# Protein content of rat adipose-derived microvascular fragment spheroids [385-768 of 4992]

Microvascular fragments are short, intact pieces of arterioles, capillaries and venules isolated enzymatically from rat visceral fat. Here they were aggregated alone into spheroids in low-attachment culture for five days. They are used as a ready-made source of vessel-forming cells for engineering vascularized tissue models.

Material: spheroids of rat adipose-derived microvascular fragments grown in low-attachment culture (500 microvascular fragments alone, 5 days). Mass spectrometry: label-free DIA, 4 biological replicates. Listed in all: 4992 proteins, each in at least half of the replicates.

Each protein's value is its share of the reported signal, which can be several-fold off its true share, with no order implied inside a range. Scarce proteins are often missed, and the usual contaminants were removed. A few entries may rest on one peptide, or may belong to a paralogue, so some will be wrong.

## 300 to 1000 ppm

| Symbol | Description |
| --- | --- |
| AABR07052519.1 | 60S ribosomal protein L7a |
| Acsl4 | Long-chain-fatty-acid--CoA ligase 4 |
| Actn4 | Alpha-actinin-4 |
| Actr3 | Actin-related protein 3 |
| Ak1 | Adenylate kinase isoenzyme 1 |
| Ak2 | Adenylate kinase 2, mitochondrial |
| Aldh9a1 | 4-trimethylaminobutyraldehyde dehydrogenase |
| Anp32a | Acidic leucine-rich nuclear phosphoprotein 32 family member A |
| Anpep | Aminopeptidase N |
| Anxa11 | Annexin |
| Aprt | Adenine phosphoribosyltransferase |
| Aqp1 | Aquaporin-1 |
| Arl6ip5 | PRA1 family protein 3 |
| Arl8b | ADP-ribosylation factor-like protein 8B |
| Arsb | Arylsulfatase B |
| Asah1 | Acid ceramidase |
| Atic | Bifunctional purine biosynthesis protein ATIC |
| Atox1 | Copper transport protein ATOX1 |
| Atp5f1e | ATP synthase F(1) complex subunit epsilon, mitochondrial |
| Atp5me | ATP synthase F(0) complex subunit e, mitochondrial |
| Atp5mk | ATP synthase F(0) complex subunit k, mitochondrial |
| Atp5mpl | ATP synthase subunit ATP5MPL, mitochondrial |
| Atp5po | ATP synthase peripheral stalk subunit OSCP, mitochondrial |
| Atp6v0d1 | ATPase H+ transporting V0 subunit D1 |
| Atp6v1c1 | V-type proton ATPase subunit C 1 |
| Atp6v1e1 | V-type proton ATPase subunit E 1 |
| Atxn2l | Ataxin 2-like |
| Banf1 | Barrier-to-autointegration factor |
| Bcap31 | B-cell receptor-associated protein |
| C1qbp | Complement component 1 Q subcomponent-binding protein, mitochondrial |
| Ca4 | Carbonic anhydrase 4 |
| Cand1 | Cullin-associated NEDD8-dissociated protein 1 |
| Capg | Macrophage-capping protein |
| Capn2 | Calpain-2 catalytic subunit |
| Capza2 | F-actin-capping protein subunit alpha-2 |
| Cavin3 | Caveolae-associated protein 3 |
| Cbr3 | Carbonyl reductase [NADPH] 3 |
| Cct6a | Chaperonin containing TCP1 subunit 6A |
| Cd48 | CD48 antigen |
| Ckap4 | Cytoskeleton-associated protein 4 |
| Clta | Clathrin light chain A |
| Copb1 | Coatomer subunit beta |
| Cotl1 | Coactosin-like protein |
| Cox4i1 | Cytochrome c oxidase subunit 4 isoform 1, mitochondrial |
| Cox6c2 | Cytochrome c oxidase subunit 6C-2 |
| Crip1 | Cysteine-rich protein 1 |
| Cse1l | Exportin-2 |
| Cyb5a | Cytochrome b5 |
| Ddt | D-dopachrome decarboxylase |
| Ddx3x | RNA helicase |
| Dld | Dihydrolipoyl dehydrogenase, mitochondrial |
| Dlst | Dihydrolipoyllysine-residue succinyltransferase component of 2-oxoglutarate dehydrogenase complex, mitochondrial |
| Dnm1l | Dynamin-1-like protein |
| Dpp4 | Dipeptidyl peptidase 4 |
| Eif3a | Eukaryotic translation initiation factor 3 subunit A |
| ENSRNOG00000069906 | Plectin/S10 N-terminal domain-containing protein |
| Entpd1 | Ectonucleoside triphosphate diphosphohydrolase 1 |
| Ephx1 | Epoxide hydrolase 1 |
| Esd | S-formylglutathione hydrolase |
| Etfa | Electron transfer flavoprotein subunit alpha, mitochondrial |
| Etfb | Electron transfer flavoprotein subunit beta |
| Fh | Fumarate hydratase, mitochondrial |
| Fkbp2 | peptidylprolyl isomerase |
| Flnb | Filamin B |
| Fscn1 | Fascin |
| Ftl1 | Ferritin light chain 1 |
| Fuca1 | Tissue alpha-L-fucosidase |
| Gba | Glucosylceramidase |
| Gdi1 | Rab GDP dissociation inhibitor alpha |
| Glb1 | Beta-galactosidase |
| Glo1 | Lactoylglutathione lyase |
| Gmfb | Glia maturation factor beta |
| Gnb1 | Guanine nucleotide-binding protein G(I)/G(S)/G(T) subunit beta-1 |
| Gns | N-acetylglucosamine-6-sulfatase |
| Got1 | Aspartate aminotransferase, cytoplasmic |
| Gsn | Gelsolin |
| Gsr | Glutathione reductase |
| Gstm1 | Glutathione S-transferase Mu 1 |
| Gstm2 | Glutathione S-transferase Mu 2 |
| Gstm5 | Glutathione S-transferase Mu 5 |
| Hadha | Trifunctional enzyme subunit alpha, mitochondrial |
| Hadhb | Trifunctional enzyme subunit beta, mitochondrial |
| Hars1 | Histidine--tRNA ligase, cytoplasmic |
| Hk1 | Hexokinase-1 |
| Hm13 | Histocompatibility minor 13 |
| Hmox1 | Heme oxygenase 1 |
| Hnrnpab | Heterogeneous nuclear ribonucleoprotein A/B |
| Hnrnpd | Heterogeneous nuclear ribonucleoprotein D0 |
| Hnrnph2 | Heterogeneous nuclear ribonucleoprotein H2 |
| Hspb8 | Heat shock protein beta-8 |
| Hsph1 | Heat shock protein 105 kDa |
| Hyou1 | Hypoxia up-regulated protein 1 |
| Idh2 | Isocitrate dehydrogenase [NADP], mitochondrial |
| Idh3B | Isocitrate dehydrogenase [NAD] subunit beta, mitochondrial |
| ifitm3 | Interferon-induced transmembrane protein 3 |
| Itga1 | Integrin alpha-1 |
| Itga5 | Integrin subunit alpha 5 |
| Lcn2 | Neutrophil gelatinase-associated lipocalin |
| Lgmn | Legumain |
| Lman2 | Lectin, mannose-binding 2 |
| LOC100361060 | 60S ribosomal protein L36 |
| LOC108352207 | 60S ribosomal protein L35a |
| LOC685718 | Similar to tumor protein, translationally-controlled 1 |
| Lpl | Lipoprotein lipase |
| Lrrc59 | Leucine-rich repeat-containing protein 59 |
| Man2b1 | Alpha-mannosidase |
| Mapk1 | Mitogen-activated protein kinase 1 |
| Mapre1 | Microtubule-associated protein RP/EB family member 1 |
| Mmp3 | Stromelysin-1 |
| Mmp9 | Matrix metalloproteinase-9 |
| Mob1b | MOB kinase activator 1B |
| Mt-co2 | Cytochrome c oxidase subunit 2 |
| Mtch2 | Mitochondrial carrier 2 |
| Naca | Nascent polypeptide associated complex subunit alpha |
| Nampt | Nicotinamide phosphoribosyltransferase |
| Niban2 | Protein Niban 2 |
| Nme1 | Nucleoside diphosphate kinase A |
| Nucb2 | Nucleobindin-2 |
| Nutf2 | Nuclear transport factor 2 |
| Oat | Ornithine aminotransferase, mitochondrial |
| P11517 | Hemoglobin subunit beta-2 |
| Pafah1b2 | Platelet-activating factor acetylhydrolase IB subunit alpha2 |
| Pcbp2 | Poly(rC) binding protein 2 |
| Pcna | Proliferating cell nuclear antigen |
| Pgrmc1 | Membrane-associated progesterone receptor component 1 |
| Phb2 | Prohibitin-2 |
| Pip4p1 | Type 1 phosphatidylinositol 4,5-bisphosphate 4-phosphatase |
| Plbd2 | Putative phospholipase B-like 2 |
| Pld3 | 5'-3' exonuclease PLD3 |
| Plin2 | Perilipin |
| Plod1 | Procollagen-lysine,2-oxoglutarate 5-dioxygenase 1 |
| Plp2 | Proteolipid protein 2 |
| Plpp3 | Phospholipid phosphatase 3 |
| Pls3 | Plastin-3 |
| Podxl | Podocalyxin |
| Por | NADPH--cytochrome P450 reductase |
| Prdx3 | Thioredoxin-dependent peroxide reductase, mitochondrial |
| Prkcsh | Protein kinase C substrate 80K-H |
| Psma3 | Proteasome subunit alpha type-3 |
| Psma4 | Proteasome subunit alpha type-4 |
| Psma5 | Proteasome subunit alpha type-5 |
| Psma7 | Proteasome subunit alpha type-7 |
| Psmb2 | Proteasome subunit beta type-2 |
| Psmb3 | Proteasome subunit beta type-3 |
| Psmb6 | Proteasome subunit beta type-6 |
| Psmc1 | 26S proteasome regulatory subunit 4 |
| Psmd11 | 26S proteasome non-ATPase regulatory subunit 11 |
| Psmd13 | 26S proteasome non-ATPase regulatory subunit 13 |
| Psme1 | Proteasome activator complex subunit 1 |
| Ptbp1 | Polypyrimidine tract-binding protein 1 |
| Pttg1ip | Pituitary tumor-transforming gene 1 protein-interacting protein |
| Purb | Transcriptional regulator protein Pur-beta |
| Rab1A | Ras-related protein Rab-1A |
| Rab2a | Ras-related protein Rab-2A |
| Rab5b | RAB5B, member RAS oncogene family |
| Rcn3 | Reticulocalbin-3 |
| Reep5 | Receptor expression-enhancing protein 5 |
| Rpl10 | Large ribosomal subunit protein uL16 |
| Rpl12-ps2 | 60S ribosomal protein L12 |
| Rpl18a | Large ribosomal subunit protein eL20 |
| Rpl24 | Large ribosomal subunit protein eL24 |
| Rpl29 | Large ribosomal subunit protein eL29 |
| Rpl36a | Large ribosomal subunit protein eL42 |
| Rpl37a | Large ribosomal subunit protein eL43 |
| Rpn2 | Dolichyl-diphosphooligosaccharide--protein glycosyltransferase subunit 2 |
| Rps21 | Small ribosomal subunit protein eS21 |
| Rps23 | Small ribosomal subunit protein uS12 |
| Rps27 | Small ribosomal subunit protein eS27 |
| Rps27l | Small ribosomal subunit protein eS27-like |
| Rps28 | Small ribosomal subunit protein eS28 |
| Rrbp1 | Ribosome binding protein 1 |
| RT1-Bb | Rano class II histocompatibility antigen, B-1 beta chain |
| RT1-Db1 | Rano class II histocompatibility antigen, D-1 beta chain |
| Rtn4 | Reticulon-4 |
| S100a10 | Protein S100-A10 |
| Sae1 | SUMO-activating enzyme subunit 1 |
| Sar1b | Small COPII coat GTPase SAR1B |
| Sars1 | Serine--tRNA ligase, cytoplasmic |
| Scpep1 | Retinoid-inducible serine carboxypeptidase |
| Sec31a | Protein transport protein Sec31A |
| Sec61a1 | Protein transport protein Sec61 subunit alpha isoform 1 |
| Sec61b | Protein transport protein Sec61 subunit beta |
| Septin8 | Septin-8 |
| Serpinb6a | Serpin family B member 6A |
| Sfxn1 | Sideroflexin-1 |
| Snd1 | Staphylococcal nuclease domain-containing protein 1 |
| Snx3 | Sorting nexin-3 |
| Snx4 | Sorting nexin 4 |
| Srp72 | Signal recognition particle subunit SRP72 |
| Srsf2 | Serine/arginine-rich splicing factor 2 |
| Ssr1 | Translocon-associated protein subunit alpha |
| St13 | Hsc70-interacting protein |
| Stip1 | Stress-induced-phosphoprotein 1 |
| Syncrip | Heterogeneous nuclear ribonucleoprotein Q |
| Tbca | Tubulin-specific chaperone A |
| Tfg | Trafficking from ER to golgi regulator |
| Tmed2 | Transmembrane emp24 domain-containing protein 2 |
| Tmed7 | Transmembrane emp24 domain-containing protein 7 |
| Tmem256 | Transmembrane protein 256 |
| Tmx1 | Thioredoxin-related transmembrane protein 1 |
| Tpm4 | Tropomyosin alpha-4 chain |
| Tspo | Translocator protein |
| Tufm | Elongation factor Tu, mitochondrial |
| Uap1 | UDP-N-acetylglucosamine pyrophosphorylase 1 |
| Uap1l1 | UDP-N-acetylglucosamine pyrophosphorylase 1 like 1 |
| Ube2l3 | Ube2l3 protein |
| Ube2v2 | Ubiquitin-conjugating enzyme E2 variant 2 |
| Uqcrc1 | Cytochrome b-c1 complex subunit 1, mitochondrial |
| Uqcrc2 | Cytochrome b-c1 complex subunit 2, mitochondrial |
| Vim | Vimentin |
| Vps26b | VPS26 retromer complex component B |
| Vwa5a | von Willebrand factor A domain-containing protein 5A |
| Xpo1 | Exportin-1 |
| Ybx3 | Y-box-binding protein 3 |
| Ywhab | 14-3-3 protein beta/alpha |
| Ywhah | 14-3-3 protein eta |

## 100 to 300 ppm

| Gene | Description |
| --- | --- |
| Acaa2 | 3-ketoacyl-CoA thiolase, mitochondrial |
| Acat1 | Acetyl-CoA acetyltransferase, mitochondrial |
| Acp2 | Lysosomal acid phosphatase |
| Acsl1 | Long-chain-fatty-acid--CoA ligase 1 |
| Actn1 | Alpha-actinin-1 |
| Actr2 | Actin-related protein 2 |
| Adh5 | Alcohol dehydrogenase class-3 |
| Aldh18a1 | Delta-1-pyrroline-5-carboxylate synthase |
| Aldh6a1 | Methylmalonate-semialdehyde/malonate-semialdehyde dehydrogenase [acylating], mitochondrial |
| Ap1b1 | AP-1 complex subunit beta-1 |
| Arcn1 | Coatomer subunit delta |
| Arg1 | Arginase-1 |
| Arhgap17 | Rho GTPase-activating protein 17 |
| Arpc1b | Actin-related protein 2/3 complex subunit 1B |
| Arpc3 | Actin-related protein 2/3 complex subunit 3 |
| Arpc5 | Actin-related protein 2/3 complex subunit 5 |
| Atp1b3 | Sodium/potassium-transporting ATPase subunit beta-3 |
| Atp5mf | ATP synthase F(0) complex subunit f, mitochondrial |
| Atp5pf | ATP synthase peripheral stalk subunit F6, mitochondrial |
| Atp6v1a | H(+)-transporting two-sector ATPase |
| Capns1 | Calpain small subunit 1 |
| Capzb | F-actin-capping protein subunit beta |
| Cavin2 | Caveolae-associated protein 2 |
| Cct3 | T-complex protein 1 subunit gamma |
| Cct5 | T-complex protein 1 subunit epsilon |
| Cct8 | T-complex protein 1 subunit theta |
| Cd151 | CD151 antigen |
| Cd163 | CD163 molecule |
| Cdc16 | CDC16 cell division cycle 16 homolog (S. cerevisiae) |
| Cisd1 | CDGSH iron-sulfur domain-containing protein 1 |
| Clic4 | Chloride intracellular channel protein 4 |
| Cnbp | CCHC-type zinc finger nucleic acid binding protein |
| Cndp2 | Cytosolic non-specific dipeptidase |
| Cnot1 | CCR4-NOT transcription complex, subunit 1 |
| Copa | Coatomer subunit alpha |
| Copb2 | Coatomer subunit beta' |
| Cox5b | Cytochrome c oxidase subunit 5B, mitochondrial |
| Cpxm1 | Carboxypeptidase X (M14 family), member 1 |
| Cr1l | Complement component receptor 1-like protein |
| Ctsh | Pro-cathepsin H |
| Ctsl | Procathepsin L |
| Cxcl1 | Growth-regulated alpha protein |
| Cxcl13 | C-X-C motif chemokine ligand 13 |
| Cxcl5 | C-X-C motif chemokine 5 |
| Cyb5r3 | NADH-cytochrome b5 reductase 3 |
| Dad1 | Dolichyl-diphosphooligosaccharide--protein glycosyltransferase subunit DAD1 |
| Ddx39b | Spliceosome RNA helicase Ddx39b |
| Dlat | Dihydrolipoyllysine-residue acetyltransferase component of pyruvate dehydrogenase complex, mitochondrial |
| Dnpep | Aspartyl aminopeptidase |
| Dync1h1 | Cytoplasmic dynein 1 heavy chain 1 |
| Dynll2 | Dynein light chain 2, cytoplasmic |
| Ech1 | Delta(3,5)-Delta(2,4)-dienoyl-CoA isomerase, mitochondrial |
| Echs1 | Enoyl-CoA hydratase, mitochondrial |
| Ehd2 | EH domain-containing protein 2 |
| Eif4h | Eukaryotic translation initiation factor 4H |
| Eif6 | Eukaryotic translation initiation factor 6 |
| Elob | Elongin-B |
| ENSRNOG00000064024 | THIF-type NAD/FAD binding fold domain-containing protein |
| ENSRNOG00000065146 | 60S ribosomal protein L13a |
| Ezr | Ezrin |
| Fam162a | Protein FAM162A |
| Fbl | rRNA 2'-O-methyltransferase fibrillarin |
| Fbln1 | Fibulin-1 |
| Fkbp3 | peptidylprolyl isomerase |
| G3bp2 | G3BP stress granule assembly factor 2 |
| Gng12 | Guanine nucleotide-binding protein subunit gamma |
| Grpel1 | GrpE protein homolog 1, mitochondrial |
| Gss | Glutathione synthetase |
| Gstt3 | glutathione transferase |
| Hexa | Beta-hexosaminidase subunit alpha |
| Hexb | Beta-hexosaminidase subunit beta |
| Hmgb3 | High mobility group box 3 |
| Hnrnpa3 | Heterogeneous nuclear ribonucleoprotein A3 |
| Hnrnpf | Heterogeneous nuclear ribonucleoprotein F |
| Hnrnpu | Heterogeneous nuclear ribonucleoprotein U |
| Hsd17b10 | 3-hydroxyacyl-CoA dehydrogenase type-2 |
| Idh1 | Isocitrate dehydrogenase [NADP] cytoplasmic |
| Idh3a | Isocitrate dehydrogenase [NAD] subunit alpha, mitochondrial |
| Ier3ip1 | Immediate early response 3-interacting protein 1 |
| Ilvbl | 2-hydroxyacyl-CoA lyase 2 |
| Inpp1 | Inositol polyphosphate-1-phosphatase |
| Iqgap1 | IQ motif containing GTPase activating protein 1 |
| Itpa | Inosine triphosphate pyrophosphatase |
| Khsrp | Far upstream element-binding protein 2 |
| Kpnb1 | Importin subunit beta-1 |
| Lasp1 | LIM and SH3 domain protein 1 |
| Lgals3bp | Galectin-3-binding protein |
| LOC103694416 | Elongin-C |
| Lonp1 | Lon protease homolog, mitochondrial |
| Lpcat3 | Lysophospholipid acyltransferase 5 |
| Lpp | Lipoma-preferred partner homolog |
| M6pr | Cation-dependent mannose-6-phosphate receptor |
| Manf | Mesencephalic astrocyte-derived neurotrophic factor |
| Map2k1 | Dual specificity mitogen-activated protein kinase kinase 1 |
| Map4 | Microtubule-associated protein 4 |
| Marcks | Myristoylated alanine-rich C-kinase substrate |
| Me2 | Malic enzyme |
| Mlkl | Mixed lineage kinase domain like pseudokinase |
| Mmp13 | Collagenase 3 |
| Mt1 | Metallothionein-1 |
| Mtpn | Myotrophin |
| Myh9 | Myosin-9 |
| Nap1l4 | Nucleosome assembly protein 1-like 4 |
| Nherf1 | Na(+)/H(+) exchange regulatory cofactor NHE-RF1 |
| Nos2 | Nitric oxide synthase, inducible |
| Npepps | Aminopeptidase |
| Nucb1 | Nucleobindin-1 |
| Ogdh | 2-oxoglutarate dehydrogenase complex component E1 |
| Ostc | Oligosaccharyltransferase complex subunit OSTC |
| Otub1 | Ubiquitin thioesterase OTUB1 |
| Pdcd6 | Programmed cell death protein 6 |
| Pdlim1 | PDZ and LIM domain protein 1 |
| Pfn2 | Profilin-2 |
| Picalm | Phosphatidylinositol-binding clathrin assembly protein |
| Pitpna | Phosphatidylinositol transfer protein alpha isoform |
| Pla2g4a | Cytosolic phospholipase A2 |
| Pmpca | Mitochondrial-processing peptidase subunit alpha |
| Ppp2cb | Serine/threonine-protein phosphatase 2A catalytic subunit beta isoform |
| Ppp2r1a | Protein phosphatase 2 scaffold subunit A alpha |
| Psma2 | Proteasome subunit alpha type-2 |
| Psma8 | Proteasome subunit alpha type |
| Psmb4 | Proteasome subunit beta type-4 |
| Psmc3 | 26S proteasome regulatory subunit 6A |
| Psmc4 | 26S proteasome regulatory subunit 6B |
| Psmd2 | 26S proteasome non-ATPase regulatory subunit 2 |
| Psme1-ps1 | Proteasome (prosome, macropain) activator subunit 1 (PA28 alpha), pseudogene 1 |
| Ptbp2 | Polypyrimidine tract-binding protein 2 |
| Ptdss2 | Phosphatidylserine synthase 2 |
| Rab5c | RAB5C, member RAS oncogene family |
| Ranbp1 | RAN binding protein 1 |
| Rap1a | Ras-related protein Rap-1A |
| Rbp1 | Retinol-binding protein 1 |
| Rer1 | Protein RER1 |
| Rnaset2 | Ribonuclease T2 |
| Rpl23 | Large ribosomal subunit protein uL14 |
| Rpl26-ps9 | KOW domain-containing protein |
| Rpl31 | Large ribosomal subunit protein eL31 |
| Rpl38 | Large ribosomal subunit protein eL38 |
| Rpl4-ps1 | Similar to 60S ribosomal protein L4 (L1) |
| Rps29 | Small ribosomal subunit protein uS14 |
| Scarb1 | Scavenger receptor class B member 1 |
| Sdcbp | Syntenin-1 |
| Sec11a | Signal peptidase complex catalytic subunit SEC11A |
| Sec13 | Protein SEC13 homolog |
| Septin2 | Septin-2 |
| Sh3bgrl | SH3 domain binding glutamate-rich protein like |
| Sh3bgrl3 | SH3 domain-binding glutamic acid-rich-like protein 3 |
| Sil1 | Nucleotide exchange factor SIL1 |
| Slc25a22 | Mitochondrial glutamate carrier 1 |
| Slc3a2 | Amino acid transporter heavy chain SLC3A2 |
| Spcs2 | Signal peptidase complex subunit 2 |
| Spp2 | Secreted phosphoprotein 24 |
| Sumo4 | Small ubiquitin-related modifier |
| Tardbp | TAR DNA-binding protein 43 |
| Timm50 | Mitochondrial import inner membrane translocase subunit TIM50 |
| Tln1 | Talin 1 |
| Ttc34 | Tetratricopeptide repeat domain 34 |
| Txndc12 | Thioredoxin domain-containing protein 12 |
| Txndc5 | protein disulfide-isomerase |
| Txnl1 | Thioredoxin-like protein 1 |
| Ube2d3 | Ubiquitin-conjugating enzyme E2 D3 |
| Uqcrb | Cytochrome b-c1 complex subunit 7 |
| Vapa | Vesicle-associated membrane protein-associated protein A |
| Vps18 | Vacuolar protein sorting-associated protein 18 homolog |
| Vps29 | Vacuolar protein sorting-associated protein 29 |
| Vps35 | Vacuolar protein sorting-associated protein 35 |
| Ybx1 | Y-box-binding protein 1 |
| Zmpste24 | CAAX prenyl protease |